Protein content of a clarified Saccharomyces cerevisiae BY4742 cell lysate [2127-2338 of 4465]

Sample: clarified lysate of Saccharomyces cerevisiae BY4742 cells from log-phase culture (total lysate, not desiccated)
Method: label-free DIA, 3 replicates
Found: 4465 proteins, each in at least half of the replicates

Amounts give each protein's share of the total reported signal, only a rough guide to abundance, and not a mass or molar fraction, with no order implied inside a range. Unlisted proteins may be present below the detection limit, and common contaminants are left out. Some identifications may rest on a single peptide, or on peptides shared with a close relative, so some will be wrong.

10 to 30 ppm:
AAT1 (Aspartate aminotransferase, mitochondrial)
ACB1 (Acyl-CoA-binding protein)
AIF1 (Apoptosis-inducing factor 1)
APL3 (AP-2 complex subunit alpha)
APM1 (AP-1 complex subunit mu-1-I)
APM3 (AP-3 complex subunit mu)
APS2 (AP-2 complex subunit sigma)
ARP7 (Actin-related protein 7)
ASK10 (Activator of SKN7 protein 10)
ATP12 (Protein ATP12, mitochondrial)
BER1 (SRR1-like protein BER1)
BIK1 (Nuclear fusion protein BIK1)
BUD17 (Putative pyridoxal kinase BUD17)
BUD23 (18S rRNA (guanine(1575)-N(7))-methyltransferase)
CBK1 (Serine/threonine-protein kinase CBK1)
CCC1 (Protein CCC1)
CCL1 (Cyclin CCL1)
CDC123 (Translation initiation factor eIF2 assembly protein)
CDC31 (Cell division control protein 31)
CDC36 (General negative regulator of transcription subunit 2)
CFT1 (Protein CFT1)
CHO2 (Phosphatidylethanolamine N-methyltransferase)
CHS3 (Chitin synthase 3)
CHS7 (Chitin synthase export chaperone)
COA6 (Cytochrome c oxidase assembly factor 6)
COQ1 (Hexaprenyl pyrophosphate synthase, mitochondrial)
COX20 (Cytochrome c oxidase assembly protein COX20, mitochondrial)
CRM2 (Homeostatic regulator of DAG)
CSN12 (Cop9 signalosome complex subunit 12)
CTK3 (CTD kinase subunit gamma)
CWP1 (Cell wall protein CWP1)
DAP2 (Dipeptidyl aminopeptidase B)
DCP1 (mRNA-decapping enzyme subunit 1)
DET1 (Broad-range acid phosphatase DET1)
DFR1 (Dihydrofolate reductase)
DHR2 (Probable ATP-dependent RNA helicase DHR2)
DPB4 (DNA polymerase epsilon subunit D)
DSD1 (D-serine dehydratase)
DUG3 (Probable glutamine amidotransferase DUG3)
ECM2 (Pre-mRNA-splicing factor SLT11)
EFM2 (Protein-lysine N-methyltransferase EFM2)
EGO2 (Protein EGO2)
ELO1 (Fatty acid elongase 1)
EMP46 (Protein EMP46)
ENT2 (Epsin-2)
EXO70 (Exocyst complex component EXO70)
FAB1 (1-phosphatidylinositol 3-phosphate 5-kinase FAB1)
FAP1 (FKBP12-associated protein 1)
FAR11 (Factor arrest protein 11)
FAR8 (Factor arrest protein 8)
FBP26 (Fructose-2,6-bisphosphatase)
FIP1 (Pre-mRNA polyadenylation factor FIP1)
FKH1 (Fork head protein homolog 1)
FMC1 (ATP synthase assembly factor FMC1, mitochondrial)
FMN1 (Riboflavin kinase)
FSF1 (Sideroflexin FSF1)
FSH2 (Family of serine hydrolases 2)
GET2 (Golgi to ER traffic protein 2)
GFD1 (mRNA transport factor GFD1)
GIN4 (Serine/threonine-protein kinase GIN4)
GLC3 (1,4-alpha-glucan-branching enzyme)
GNP1 (High-affinity glutamine permease)
GPB2 (Guanine nucleotide-binding protein subunit beta 2)
GPN3 (GPN-loop GTPase 3)
GRX3 (Monothiol glutaredoxin-3)
GRX6 (Monothiol glutaredoxin-6)
GRX7 (Monothiol glutaredoxin-7)
GSY1 (Glycogen [starch] synthase isoform 1)
GUF1 (Translation factor GUF1, mitochondrial)
HEM4 (Uroporphyrinogen-III synthase)
HMO1 (High mobility group protein 1)
HOT13 (Helper of Tim protein 13)
HSL7 (Protein arginine N-methyltransferase HSL7)
HSP150 (Cell wall mannoprotein HSP150)
HSV2 (SVP1-like protein 2)
HXT7 (High-affinity hexose transporter HXT7)
IES6 (Chromatin-remodeling complex subunit IES6)
IMG2 (Large ribosomal subunit protein mL49)
INH1 (F(1)-ATPase inhibitor IF(1), mitochondrial)
IOC3 (ISWI one complex protein 3)
IPI1 (Pre-rRNA-processing protein IPI1)
IQG1 (Ras GTPase-activating-like protein IQG1)
IWR1 (RNA polymerase II nuclear localization protein IWR1)
JIP4 (Uncharacterized protein JIP4)
JJJ1 (J protein JJJ1)
KAP122 (Importin beta-like protein KAP122)
KRE5 (Killer toxin-resistance protein 5)
LCB4 (Sphingoid long chain base kinase 4)
LRG1 (Rho-GTPase-activating protein LRG1)
LTO1 (Protein LTO1)
MAF1 (Repressor of RNA polymerase III transcription MAF1)
MCM7 (DNA replication licensing factor MCM7)
MET18 (DNA repair/transcription protein MET18/MMS19)
MRP21 (Small ribosomal subunit protein bS21m)
MRPL36 (Large ribosomal subunit protein bL31m)
MRPL39 (Large ribosomal subunit protein bL33m)
MRPS35 (Small ribosomal subunit protein mS45)
MSL5 (Branchpoint-bridging protein)
MSO1 (Protein MSO1)
MUK1 (Protein MUK1)
NAR1 (Cytosolic Fe-S cluster assembly factor NAR1)
NCS2 (Cytoplasmic tRNA 2-thiolation protein 2)
NGG1 (SAGA complex subunit NGG1)
NNT1 (Protein N-terminal and lysine N-methyltransferase EFM7)
NPR1 (Nitrogen permease reactivator protein)
OPT1 (Oligopeptide transporter 1)
ORC4 (Origin recognition complex subunit 4)
PAL1 (Protein PAL1)
PBP2 (PAB1-binding protein 2)
PCT1 (Choline-phosphate cytidylyltransferase)
PDR15 (ATP-dependent permease PDR15)
PEP5 (E3 ubiquitin-protein ligase PEP5)
PFS2 (Polyadenylation factor subunit 2)
POL12 (DNA polymerase alpha subunit B)
POL31 (DNA polymerase delta small subunit)
POM33 (Pore membrane protein of 33 kDa)
POP6 (Ribonucleases P/MRP protein subunit POP6)
PPM1 (Leucine carboxyl methyltransferase 1)
PPZ1 (Serine/threonine-protein phosphatase PP-Z1)
PRC1 (Carboxypeptidase Y)
PRI2 (DNA primase large subunit)
PRP22 (Pre-mRNA-splicing factor ATP-dependent RNA helicase PRP22)
PRP6 (Pre-mRNA-splicing factor 6)
PUS9 (tRNA pseudouridine(32) synthase, mitochondrial)
QRI7 (tRNA N6-adenosine threonylcarbamoyltransferase, mitochondrial)
RAD2 (DNA repair protein RAD2)
RAD4 (DNA repair protein RAD4)
RAM1 (Protein farnesyltransferase subunit beta)
RGD2 (Rho-GTPase-activating protein RGD2)
RKM3 (Ribosomal lysine N-methyltransferase 3)
RKM4 (Ribosomal lysine N-methyltransferase 4)
RNH201 (Ribonuclease H2 subunit A)
RPC34 (DNA-directed RNA polymerase III subunit RPC6)
RQT4 (RQC trigger complex subunit RQT4)
RRF1 (Ribosome-recycling factor, mitochondrial)
RRP7 (Ribosomal RNA-processing protein 7)
RRT2 (Diphthine methyltransferase)
RSA3 (Ribosome assembly protein 3)
RSC2 (Chromatin structure-remodeling complex subunit RSC2)
RSC4 (Chromatin structure-remodeling complex subunit RSC4)
RSM24 (Small ribosomal subunit protein mS35)
RSM26 (Small ribosomal subunit protein mS42)
RSN1 (Uncharacterized protein RSN1)
RTT102 (Regulator of Ty1 transposition protein 102)
RUB1 (NEDD8-like protein RUB1)
RXT3 (Transcriptional regulatory protein RXT3)
SAN1 (Protein SAN1)
SCJ1 (DnaJ-related protein SCJ1)
SCW10 (Probable family 17 glucosidase SCW10)
SCY1 (Protein kinase-like protein SCY1)
SDH1 (Succinate dehydrogenase [ubiquinone] flavoprotein subunit, mitochondrial)
SEC5 (Exocyst complex component SEC5)
SEG1 (Eisosome protein SEG1)
SEN1 (Helicase SEN1)
SET5 (Histone-lysine N-methyltransferase SET5)
SFT2 (Protein transport protein SFT2)
SGS1 (ATP-dependent helicase SGS1)
SIN4 (Mediator of RNA polymerase II transcription subunit 16)
SIW14 (Inositol diphosphatase SIW14)
SKG3 (Protein SKG3)
SKG6 (Protein SKG6)
SLU7 (Pre-mRNA-splicing factor SLU7)
SOK2 (Protein SOK2)
SPB4 (ATP-dependent rRNA helicase SPB4)
SPO71 (Prospore membrane adapter protein SPO71)
SPT20 (SAGA complex subunit SPT20)
SQS1 (Protein SQS1)
SRP101 (Signal recognition particle receptor subunit alpha homolog)
STF1 (F(1)-ATPase inhibitor STF1, mitochondrial)
SWD3 (COMPASS component SWD3)
SWP82 (SWI/SNF global transcription activator complex subunit SWP82)
SYF1 (Pre-mRNA-splicing factor SYF1)
TCB2 (Tricalbin-2)
TDA1 (Serine/threonine-protein kinase TDA1)
TFC7 (Transcription factor tau 55 kDa subunit)
THI6 (Thiamine biosynthetic bifunctional enzyme)
TIM10 (Mitochondrial import inner membrane translocase subunit TIM10)
TOA2 (Transcription initiation factor IIA subunit 2)
TOM22 (Mitochondrial import receptor subunit TOM22)
TPK2 (cAMP-dependent protein kinase type 2)
TPM2 (Tropomyosin-2)
TRM10 (tRNA (guanine(9)-N1)-methyltransferase)
TRM732 (tRNA (32-2'-O)-methyltransferase regulator TRM732)
TRS130 (Trafficking protein particle complex II-specific subunit 130)
TRS20 (Trafficking protein particle complex subunit 20)
TY1B-BR (Transposon Ty1-BR Gag-Pol polyprotein)
UFO1 (Ubiquitin ligase complex F-box protein UFO1)
UGA2 (Succinate-semialdehyde dehydrogenase [NADP(+)])
UNG1 (Uracil-DNA glycosylase)
URH1 (Uridine nucleosidase)
URK1 (Uridine kinase)
VID24 (GID complex substrate-recognition subunit 4)
VPS24 (Vacuolar protein-sorting-associated protein 24)
VPS33 (Vacuolar protein sorting-associated protein 33)
VPS54 (Vacuolar protein sorting-associated protein 54)
VPS75 (Vacuolar protein sorting-associated protein 75)
WHI4 (Protein WHI4)
YBR085C-A (Uncharacterized protein YBR085C-A)
YER152C (Uncharacterized protein YER152C)
YGR111W (Uncharacterized protein YGR111W)
YJL218W (Putative acetyltransferase YJL218W)
YJR096W (Uncharacterized oxidoreductase YJR096W)
YLR126C (Putative glutamine amidotransferase YLR126C)
YLR287C (Uncharacterized protein YLR287C)
YLR413W (Cell membrane protein YLR413W)
YML082W (Putative cystathionine gamma-synthase YML082W)
YOS1 (Protein transport protein YOS1)
YPL067C (Uncharacterized protein YPL067C)
YPL229W (Uncharacterized protein YPL229W)
YPL247C (WD repeat-containing protein YPL247C)
YPR089W (Dilute domain-containing protein YPR089W)
YSC84 (Protein YSC84)